Arabidopsis thaliana 1-deoxy-D-xylulose-5-phosphate synthase, chloroplastic (DXS) [Q38854]

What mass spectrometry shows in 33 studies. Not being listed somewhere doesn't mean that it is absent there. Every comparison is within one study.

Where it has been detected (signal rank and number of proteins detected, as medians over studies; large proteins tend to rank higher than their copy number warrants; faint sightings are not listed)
- whole plant — #1500 of 4600 (5 studies, 310 to 3000)
- seedling — #1600 of 4700 (13 studies, middle half 1300 to 1900)
- leaf — #1400 of 3100 (5 studies, 1100 to 2100)
- shoot — #1600 of 3700 (3 studies, 1100 to 2100)
- rosette — #2000 of 3800 (3 studies, 1100 to 2300)

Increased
- seedlings of Arabidopsis thaliana Col-0 | clpc1 mutant vs wild type | 6.6× (n=3)
- seedlings of Arabidopsis thaliana Col-0 | gun1-101 clpc1 double mutant (20 days) vs wild type (11 days) | 5.3× (n=3)
- whole seedlings of Arabidopsis thaliana Col-0 grown 3 days in the dark | 8 h white light vs 0 h (etiolated) | 2.8× (n=3)
- whole seedlings of Arabidopsis thaliana Col-0 grown 3 days in the dark | 24 h white light vs 0 h (etiolated) | 8.6× (n=3)
- whole seedlings of Arabidopsis thaliana Col-0 grown 3 days in the dark | 48 h white light vs 0 h (etiolated) | 8.8× (n=3)
- whole seedlings of Arabidopsis thaliana Col-0 grown 3 days in the dark | 72 h white light vs 0 h (etiolated) | 9.2× (n=3)
- whole seedlings of Arabidopsis thaliana Col-0 grown 3 days in the dark | 96 h white light vs 0 h (etiolated) | 10× (n=3)
- shoots of 14-day-old Arabidopsis thaliana seedlings grown on MS Gelzan plates | proUBQ10::sfGFP-MfnG (OMY-producing) vs wild type | 1.8× (n=3)
- Arabidopsis thaliana cell suspension cultures | light-grown vs dark-grown | 2× (n=4)

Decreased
- leaves of hydroponically grown Arabidopsis thaliana Col-0 wild-type plants | cold (5 °C, 7 days) in the dark vs 20 °C at standard light, both with dexamethasone | 3.7×
- leaves of 5-week-old Arabidopsis thaliana Col-0 plants | 8 h high light vs normal light | 1.9× (n=4)
- 3-day-old Arabidopsis thaliana seedlings | bpg2 mutant with heterozygous uS10c deletion vs wild type | 1.7× (n=3)
- seedlings of Arabidopsis thaliana Col-0 | 150 mM NaCl for 2 days vs untreated, in Col-0 | 2.3× (n=3)
- seedlings of Arabidopsis thaliana bes1-D mutant | 150 mM NaCl for 2 days vs untreated, in bes1-D | 3.2× (n=3)
- 15-day-old Arabidopsis thaliana Col-0 seedlings grown on MS agar with 1% sucrose | cycloheximide (24 h) vs no cycloheximide (24 h), wild type | 4× (n=5)
- 6-day-old Arabidopsis thaliana Col-0 seedlings | lincomycin vs untreated, in Col-0 | 3× (n=3)
- Arabidopsis thaliana Col-0 plants | nitrogen starvation vs control with nitrogen | 9.9× (n=4)
- Arabidopsis thaliana plants | nitrogen starvation vs control with nitrogen, in atg5 knockout | 11× (n=4)
- Arabidopsis thaliana plants | carbon starvation vs control with carbon, in atg7 knockout | 11× (n=4)
- Arabidopsis thaliana plants | nitrogen starvation vs control with nitrogen, in atg7 knockout | 26× (n=4); this study has 2 more such comparisons

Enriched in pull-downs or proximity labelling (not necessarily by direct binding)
- streptavidin pull-downs of biotinylated proteins from Arabidopsis thaliana seedlings | Turbo-FMT pull-down vs Turbo-YFP pull-down | 6.4× (n=3)
- click-enriched newly synthesized proteins from Arabidopsis thaliana seedlings | AHA-labelled click enrichment vs no-AHA control | 4.3× (n=4)